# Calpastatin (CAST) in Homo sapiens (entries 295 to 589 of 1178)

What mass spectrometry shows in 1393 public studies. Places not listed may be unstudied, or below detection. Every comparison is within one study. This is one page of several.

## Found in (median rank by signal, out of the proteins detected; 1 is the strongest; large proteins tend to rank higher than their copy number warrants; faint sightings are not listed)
- foreskin fibroblasts  rank 590 of 3000 (3 studies, 59 to 720)
- trophoblast stem cells  rank 790 of 5200 (2 studies, 390 to 1200)
- MDA-MB-231-LM2 cells  rank 810 of 5600 (1 study)
- fibroblasts (Homo sapiens with Human betaherpesvirus 5)  rank 900 of 6900 (1 study)
- oral squamous cell carcinoma  rank 740 of 4600 (1 study)
- colon cancer cells  rank 850 of 6100 (1 study)
- H1975 cells  rank 600 of 3000 (1 study)
- mural thrombus  rank 460 of 1700 (1 study)
- brain endothelial cells  rank 1000 of 8500 (1 study)
- PANC-1 and stellate cell co-culture  rank 520 of 2200 (1 study)
- bone marrow mesenchymal stem cells  rank 830 of 5500 (2 studies, 280 to 1400)
- COR-L24 cells  rank 1000 of 8500 (1 study)
- ACHN cells  rank 650 of 3400 (1 study)
- naive B cells  rank 640 of 3300 (2 studies, 580 to 700)
- embryoid bodies  rank 950 of 7200 (1 study)
- transplanted colon organoids  rank 770 of 4700 (1 study)
- TIG-3 cells  rank 920 of 6700 (1 study)
- colon mucosa  rank 640 of 3300 (3 studies, 440 to 1000)
- podocytes  rank 560 of 2400 (1 study)
- kidney tubules  rank 790 of 5000 (1 study)
- patient-derived tumoroids  rank 920 of 6600 (1 study)
- CD8+ T cell clones  rank 600 of 2800 (1 study)
- TT cells  rank 1000 of 8100 (1 study)
- N/TERT-1 keratinocytes  rank 940 of 6900 (1 study)
- colon  rank 670 of 3500 (8 studies, middle half 470 to 980)
- LP-1 cells  rank 1000 of 8100 (1 study)
- lung tumor  rank 780 of 4700 (5 studies, 470 to 950)
- kidney cortex  rank 780 of 4600 (2 studies, 660 to 910)
- olfactory mucosa  rank 660 of 3300 (1 study)
- H1688 cells  rank 540 of 2200 (1 study)
- skin fibroblasts  rank 710 of 3800 (9 studies, middle half 410 to 740)
- B cells  rank 620 of 2900 (3 studies, 30 to 1600)
- SeAx cells  rank 680 of 3500 (1 study)
- myoblasts (Homo sapiens with Zika virus)  rank 660 of 3300 (1 study)
- monocyte-derived macrophages  rank 820 of 5000 (8 studies, middle half 740 to 960)
- astrocytes (Homo sapiens with Severe acute respiratory syndrome coronavirus 2)  rank 870 of 5600 (1 study)
- vertebra  rank 880 of 5700 (1 study)
- subcutaneous adipose tissue  rank 650 of 3100 (4 studies, 300 to 1700)
- T24 cells  rank 910 of 6100 (2 studies, 620 to 1200)
- SUM159PT cells  rank 870 of 5600 (6 studies, 160 to 1700)
- OE33 cells  rank 800 of 4600 (2 studies, 500 to 1100)
- CD34+ hematopoietic stem/progenitor cells  rank 980 of 7000 (1 study)
- blood platelets  rank 670 of 3200 (3 studies, 420 to 1100)
- ovarian tumor  rank 1000 of 7300 (3 studies, 670 to 1200)
- N/TERT keratinocytes  rank 820 of 4700 (1 study)
- saliva  rank 340 of 790 (7 studies, 170 to 490)
- coronary artery  rank 360 of 880 (1 study)
- MIA PaCa-2 cells  rank 870 of 5100 (11 studies, middle half 780 to 1000)
- cultured cancer cells  rank 1100 of 8300 (1 study)
- OVCAR-8 cells  rank 950 of 6000 (3 studies, 300 to 1100)
- liver sinusoidal endothelial cells  rank 1000 of 6800 (1 study)
- HFF-1 cells  rank 830 of 4700 (4 studies, 730 to 1000)
- DLD-1 cells  rank 750 of 3800 (9 studies, middle half 620 to 790)
- HCT116 cells  rank 870 of 5100 (34 studies, middle half 750 to 1100)
- paraganglioma  rank 720 of 3500 (1 study)
- heart  rank 680 of 3100 (4 studies, 310 to 1000)
- SW480 cells  rank 990 of 6500 (9 studies, middle half 830 to 1100)
- ACH-3P cells  rank 620 of 2600 (1 study)
- neuroepithelial stem cells  rank 700 of 3200 (1 study)
- KM12SM cells  rank 1000 of 6700 (1 study)
- MRC-5 cells  rank 730 of 3500 (1 study)
- proximal colon  rank 490 of 1600 (1 study)
- fibroblasts  rank 1000 of 6800 (5 studies, 110 to 1800)
- intrahepatic cholangiocarcinoma cell lines  rank 640 of 2700 (1 study)
- MCF10A cells  rank 730 of 3400 (11 studies, middle half 470 to 820)
- 3D bone model  rank 720 of 3300 (1 study)
- glomeruli  rank 500 of 1600 (3 studies, 210 to 800)
- OVCAR-3 cells  rank 1100 of 7300 (3 studies, 300 to 2000)
- CD8+ T cells  rank 580 of 2100 (3 studies, 560 to 610)
- H4 cells  rank 910 of 5100 (1 study)
- MKN cells  rank 600 of 2200 (1 study)
- 451Lu cells  rank 800 of 4000 (1 study)
- cervix  rank 270 of 460 (1 study)
- dermal interstitial fluid  rank 460 of 1300 (1 study)
- pancreatic cancer cells  rank 1100 of 7000 (2 studies, 510 to 1600)
- bone marrow mesenchymal stromal cells  rank 900 of 4800 (2 studies, 480 to 1300)
- RT-112 cells  rank 650 of 2600 (2 studies, 520 to 790)
- trophectoderm stem cells  rank 710 of 3000 (1 study)
- UPMM2 cells  rank 710 of 3000 (1 study)
- UPMM3 cells  rank 740 of 3200 (1 study)
- HUVEC  rank 1000 of 6000 (7 studies, 530 to 1400)
- HFE cells  rank 530 of 1700 (1 study)
- cytotrophoblast progenitor cells  rank 710 of 2900 (1 study)
- A375 cells  rank 990 of 5800 (15 studies, middle half 580 to 1200)
- SK-MEL-2 cells  rank 1100 of 6600 (1 study)
- WM239A cells  rank 1100 of 7200 (1 study)
- liver metastasis  rank 1100 of 7000 (1 study)
- colorectal tumor  rank 840 of 4000 (5 studies, 480 to 1300)
- CD4+ T cells  rank 950 of 5200 (4 studies, 540 to 5300)
- HEK293 Flp-In cells  rank 1200 of 8400 (1 study)
- OPM-2 cells  rank 1200 of 8100 (1 study)
- tonsil  rank 800 of 3600 (2 studies, 720 to 870)
- glomerulus  rank 570 of 1800 (4 studies, 440 to 2400)
- kidney  rank 840 of 3900 (5 studies, 740 to 2800)
- QBI-293 cells  rank 1100 of 7000 (1 study)
- GAMG cells  rank 1100 of 7000 (2 studies, 380 to 1900)
- carotid atherosclerotic plaque  rank 740 of 3000 (2 studies, 620 to 860)
- HT-29 cells  rank 1200 of 7500 (5 studies, 250 to 2100)
- NB1 cells  rank 1200 of 8300 (2 studies, 360 to 2100)
- prostate cancer organoids  rank 1100 of 7100 (1 study)
- sonicate fluid  rank 590 of 1900 (2 studies, 320 to 850)
- bladder cancer cell lines  rank 950 of 4900 (1 study)
- T cells  rank 850 of 3900 (6 studies, 510 to 1300)
- NCI-H838 cells  rank 760 of 3100 (1 study)
- DKFZ-BT40 cells  rank 1000 of 5600 (1 study)
- SW48 cells  rank 800 of 3400 (1 study)
- intestinal organoids  rank 470 of 1200 (2 studies, 430 to 510)
- proximal tubular epithelial cells  rank 1100 of 6400 (1 study)
- lymphoblastoid cells  rank 830 of 3600 (2 studies, 550 to 1100)
- testicular peritubular cells  rank 700 of 2600 (2 studies, 580 to 820)
- SK-BR-3 cells  rank 1000 of 5600 (3 studies, 430 to 1200)
- VL-17A cells  rank 1100 of 6100 (1 study)
- astrocytes  rank 880 of 4000 (3 studies, 750 to 920)
- stem cell-derived islets  rank 960 of 4700 (1 study)
- myoblasts  rank 720 of 2700 (2 studies, 700 to 750)
- MD55A3 cells  rank 1200 of 7700 (1 study)
- Hs 578T cells  rank 1100 of 5600 (2 studies, 640 to 1500)
- Huh7 cells (Homo sapiens with Severe acute respiratory syndrome coronavirus 2)  rank 1100 of 5900 (2 studies, 78 to 2100)
- bone marrow mesenchymal progenitor cells  rank 830 of 3500 (1 study)
- induced regulatory T cells  rank 840 of 3500 (1 study)
- BJ fibroblasts  rank 710 of 2500 (1 study)
- PSN1 cells  rank 1300 of 8900 (1 study)
- distal colon  rank 560 of 1600 (1 study)
- Flp-In 293 cells  rank 1200 of 7700 (1 study)
- epithelial cells  rank 760 of 2900 (1 study)
- cortex-derived Silk-Ovarioids  rank 340 of 580 (1 study)
- RPMI-8226 cells  rank 1100 of 6200 (2 studies, 700 to 1500)
- RPE1 cells  rank 890 of 3800 (4 studies, 660 to 1600)
- SW620 cells  rank 1000 of 5000 (6 studies, 440 to 1400)
- cardiac fibroblasts  rank 810 of 3200 (2 studies, 710 to 920)
- carotid artery  rank 670 of 2200 (1 study)
- mitral valve  rank 620 of 1900 (2 studies, 460 to 790)
- neutrophils  rank 800 of 3100 (4 studies, 370 to 1100)
- WPMY-1 cells  rank 800 of 3100 (1 study)
- prefrontal cortex  rank 1000 of 5100 (2 studies, 560 to 1500)
- iPSC-derived macrophages  rank 980 of 4500 (4 studies, 890 to 1200)
- Huh1 cells  rank 1100 of 5900 (2 studies, 800 to 1400)
- thyroid  rank 660 of 2100 (2 studies, 600 to 730)
- adrenal medulla  rank 720 of 2400 (1 study)
- HFF-1 cells (Homo sapiens with Monkeypox virus)  rank 800 of 3000 (1 study)
- melanoma  rank 1300 of 7300 (3 studies, 1100 to 1500)
- HCT-15 cells  rank 1100 of 5900 (2 studies, 270 to 2000)
- PC-3 cells  rank 1200 of 6400 (9 studies, middle half 970 to 2500)
- SK-MEL-28 cells  rank 1200 of 7000 (2 studies, 840 to 1600)
- adipose tissue mast cells  rank 800 of 3000 (1 study)
- limbal epithelial stem cells  rank 950 of 4100 (1 study)
- pancreatic ductal adenocarcinoma xenograft (Homo sapiens with Mus musculus)  rank 780 of 2800 (1 study)
- ovarian carcinoma  rank 980 of 4400 (1 study)
- skin mast cells  rank 800 of 2900 (1 study)
- astrocytes (Homo sapiens with Human immunodeficiency virus 1 with Severe acute respiratory syndrome coronavirus 2)  rank 1100 of 5600 (1 study)
- Capan-2 cells  rank 740 of 2400 (3 studies, 480 to 830)
- glioblastoma stem cells  rank 820 of 2900 (2 studies, 140 to 1500)
- umbilical cord blood  rank 710 of 2200 (1 study)
- HMC3 cells  rank 1400 of 8100 (2 studies, 600 to 2100)
- olfactory neuroepithelial cells  rank 830 of 2900 (1 study)
- soleus muscle  rank 1000 of 4700 (2 studies, 580 to 1500)
- NCI-H2030 cells  rank 1100 of 5600 (2 studies, 1100 to 1200)
- MNT-1 cells  rank 1200 of 5800 (2 studies, 1100 to 1200)
- platelets  rank 900 of 3500 (5 studies, 770 to 1400)
- 293T cells (Homo sapiens with Severe acute respiratory syndrome coronavirus 2)  rank 1300 of 7600 (1 study)
- exocrine pancreas  rank 1200 of 5800 (2 studies, 1000 to 1300)
- HT-1080 cells  rank 1100 of 5000 (5 studies, 580 to 1500)
- iPSC-derived neuronal cells  rank 1400 of 7600 (1 study)
- H226 cells  rank 870 of 3100 (1 study)
- HGEK-16 gingival keratinocytes (Homo sapiens with Aggregatibacter aphrophilus)  rank 890 of 3300 (1 study)
- H4 neuroglioma cells  rank 920 of 3500 (1 study)
- NCI-H23 cells  rank 1200 of 5400 (2 studies, 860 to 1400)
- QH cells  rank 940 of 3500 (1 study)
- iPSC-derived myoblasts  rank 1200 of 5700 (1 study)
- pelvis  rank 1200 of 5400 (1 study)
- HMEC-1 cells  rank 910 of 3300 (1 study)
- sperm  rank 1000 of 4000 (7 studies, 400 to 1700)
- HGEK-16 gingival keratinocytes  rank 890 of 3100 (1 study)
- pancreatic stroma  rank 720 of 2000 (1 study)
- SiHa cells  rank 610 of 1400 (1 study)
- melanoma tumor  rank 840 of 2700 (1 study)
- ileal surface epithelium  rank 520 of 1100 (1 study)
- saliva (microbial community with Homo sapiens)  rank 570 of 1200 (2 studies, 290 to 840)
- HGEK-16 gingival keratinocytes (Homo sapiens with Aggregatibacter aphrophilus with Aggregatibacter actinomycetemcomitans)  rank 920 of 3300 (1 study)
- medulla-derived Silk-Ovarioids  rank 390 of 580 (1 study)
- fibroblastic foci  rank 840 of 2700 (1 study)
- small airway  rank 820 of 2600 (1 study)
- embryonic stem cells  rank 1500 of 9000 (3 studies, 1400 to 3400)
- upper respiratory tract swabs (Homo sapiens with Severe acute respiratory syndrome coronavirus 2)  rank 560 of 1200 (1 study)
- ascending colon  rank 770 of 2300 (1 study)
- pancreatic stellate cells  rank 840 of 2600 (2 studies, 460 to 1200)
- bile duct  rank 860 of 2800 (2 studies, 520 to 1200)
- circulating osteoprogenitor cells  rank 880 of 2900 (1 study)
- BEAS-2B cells  rank 1200 of 5100 (2 studies, 890 to 1500)
- breast tumor  rank 1000 of 3700 (8 studies, middle half 720 to 1100)
- exocrine pancreas parenchyma  rank 820 of 2500 (1 study)
- visceral adipose tissue  rank 780 of 2300 (3 studies, 270 to 980)
- gingival crevicular fluid  rank 490 of 880 (1 study)
- SK-HEP-1 cells  rank 1000 of 3600 (1 study)
- UMRC-2 cells  rank 820 of 2400 (1 study)
- THP-1 macrophages (Homo sapiens with Vaccinia virus)  rank 1400 of 7200 (1 study)
- microglia  rank 1400 of 7200 (1 study)
- DAOY cells  rank 1300 of 5900 (2 studies, 1200 to 1400)
- peripheral blood leukemia cells  rank 1300 of 5600 (3 studies, 1300 to 1700)
- seminal vesicle  rank 720 of 1800 (1 study)
- H1944 cells  rank 870 of 2700 (1 study)
- HGEK-16 gingival keratinocytes (Homo sapiens with Aggregatibacter actinomycetemcomitans)  rank 970 of 3300 (1 study)
- H1792 cells  rank 910 of 2900 (1 study)
- SaOS-2 cells  rank 1400 of 7000 (1 study)
- breast cell lines  rank 820 of 2300 (1 study)
- Huh7 cells (Homo sapiens with SARS coronavirus)  rank 1400 of 6500 (1 study)
- Caki-1 cells  rank 900 of 2800 (2 studies, 540 to 1300)
- THP-1 macrophages  rank 1100 of 4000 (10 studies, middle half 600 to 1300)
- 293T cells  rank 1500 of 7600 (1 study)
- femoral artery  rank 1000 of 3600 (1 study)
- trigeminal ganglion  rank 820 of 2300 (1 study)
- PC-3 and PC-3M cells  rank 880 of 2600 (1 study)
- primary hepatocytes  rank 1300 of 5400 (2 studies, 1200 to 1400)
- activated CD4+ T cells  rank 1000 of 3400 (1 study)
- SEM cells  rank 1600 of 8100 (1 study)
- gingiva  rank 660 of 1400 (1 study)
- LS174T cells  rank 1200 of 4700 (2 studies, 680 to 1700)
- H292 cells  rank 710 of 1700 (1 study)
- terminal ileum  rank 680 of 1500 (1 study)
- pancreatic tumor  rank 880 of 2600 (3 studies, 650 to 1000)
- MelJuSo cells  rank 1200 of 5000 (2 studies, 990 to 1500)
- LS1034 cells  rank 1600 of 7900 (1 study)
- triple-negative breast cancer cells  rank 840 of 2300 (1 study)
- 22Rv1 cells  rank 1300 of 5100 (6 studies, 540 to 3600)
- blood serum  rank 640 of 1300 (1 study)
- HPNE cells  rank 1200 of 4900 (1 study)
- endometrial organoids  rank 570 of 1100 (1 study)
- leukemic stem/progenitor cells  rank 1600 of 7800 (1 study)
- KM12C cells  rank 1500 of 6800 (1 study)
- glioblastoma cells  rank 1300 of 5000 (6 studies, 340 to 2500)
- umbilical vein endothelial cells  rank 1100 of 4100 (6 studies, 360 to 2200)
- thyroid gland  rank 1100 of 4100 (2 studies, 720 to 1600)
- HAP1 cells  rank 1500 of 7100 (11 studies, middle half 900 to 1900)
- OV81.2 cells  rank 1500 of 7200 (1 study)
- AMO-1 cells  rank 1100 of 3900 (2 studies, 920 to 1300)
- hepatic stellate cells  rank 1500 of 6400 (1 study)
- iPSC-derived microglia  rank 1500 of 6500 (3 studies, 730 to 3700)
- maternal-fetal contact region  rank 630 of 1200 (1 study)
- HFE145 cells  rank 890 of 2400 (1 study)
- NCI-H1975 cells  rank 1300 of 5500 (2 studies, 700 to 2000)
- SD-1 cells  rank 1400 of 5700 (1 study)
- THP-1 cells (Homo sapiens with Semliki Forest virus)  rank 1300 of 4900 (1 study)
- sputum  rank 860 of 2200 (2 studies, 560 to 1200)
- pancreas  rank 1300 of 5400 (4 studies, 570 to 1800)
- granulosa cells  rank 1200 of 4000 (4 studies, 960 to 1900)
- pancreatic duct-like organoids  rank 1300 of 5200 (2 studies, 580 to 2000)
- lymphoma cell lines  rank 1800 of 9100 (1 study)
- OECM-1 cells  rank 1500 of 6700 (1 study)
- SET-2 cells  rank 1400 of 5900 (1 study)
- LNCaP AI cells  rank 1500 of 6700 (1 study)
- Ishikawa cells  rank 1400 of 5400 (2 studies, 1300 to 1400)
- type 2 skeletal muscle fibers  rank 820 of 1900 (1 study)
- dermis  rank 950 of 2500 (2 studies, 620 to 1300)
- placenta barrier model  rank 1600 of 7000 (1 study)
- THP-1 cells  rank 1300 of 5000 (16 studies, middle half 1100 to 1700)
- placenta  rank 760 of 1600 (3 studies, 690 to 1300)
- peripheral blood AML blasts  rank 1400 of 5500 (1 study)
- chronic lymphocytic leukemia cells  rank 1200 of 3800 (3 studies, 1000 to 1200)
- Expi293F cells  rank 1100 of 3400 (1 study)
- MCF-7 cells  rank 1300 of 4400 (30 studies, middle half 800 to 2000)
- cardiac organoids  rank 1400 of 5200 (2 studies)
- colon organoids  rank 1100 of 3300 (3 studies, 680 to 1200)
- U2OS cells  rank 1400 of 5400 (17 studies, middle half 1200 to 2000)
- DU145 cells  rank 1500 of 6200 (2 studies, 1400 to 1600)
- LPS141 cells  rank 1600 of 6600 (1 study)
- iPSC-derived astrocytes  rank 1600 of 6800 (4 studies, 480 to 2500)
- liver  rank 1300 of 4700 (20 studies, middle half 1000 to 2000)
- stratum corneum  rank 1200 of 3500 (1 study)
- EA.hy926 cells  rank 1700 of 7900 (2 studies, 940 to 2600)
- tumor-associated macrophages  rank 1400 of 4700 (2 studies, 1100 to 1600)
- tumor pericytes  rank 1500 of 5600 (1 study)
- right atrial appendage  rank 1200 of 3900 (1 study)
- myotubes  rank 1000 of 2500 (3 studies, 770 to 1100)
- Huh7 cells  rank 1700 of 7300 (10 studies, middle half 1300 to 2000)
- Ewing sarcoma xenograft tumors (Homo sapiens with Mus musculus)  rank 1500 of 5600 (1 study)
- lymph node  rank 900 of 2000 (1 study)
- skin dermal-epidermal junction  rank 610 of 920 (1 study)
- differentiated neurons  rank 1100 of 3200 (1 study)
- medulla oblongata  rank 1100 of 2900 (1 study)
- SK-MEL-147 cells  rank 1800 of 8000 (1 study)
- parietal cortex  rank 1200 of 3700 (1 study)
- SW1463 cells  rank 1900 of 8600 (1 study)
- K562 cells  rank 1600 of 6200 (18 studies, middle half 1200 to 2200)
- urine  rank 940 of 2100 (6 studies, 660 to 1100)
- cerebral cortex  rank 1500 of 5500 (5 studies, 670 to 1800)
- menstrual blood-derived mesenchymal stem cells  rank 740 of 1300 (1 study)
- THP-1 cells (Homo sapiens with Mycobacterium marinum)  rank 1100 of 3100 (1 study)
- UPMD2 cells  rank 1200 of 3200 (1 study)
- hTERT-BJ-5ta fibroblasts  rank 1000 of 2300 (1 study)
- mobilized peripheral blood CD34+ cells  rank 1900 of 8300 (1 study)
- HEK293 cells  rank 1500 of 5500 (48 studies, middle half 1100 to 2000)
- MM.1S cells  rank 1600 of 5600 (8 studies, middle half 1300 to 1700)
- type 1 skeletal muscle fibers  rank 910 of 1900 (1 study)
- Kasumi-1 cells  rank 1500 of 5000 (2 studies, 550 to 2400)
- iPSC-derived midbrain progenitor cells  rank 1700 of 6700 (1 study)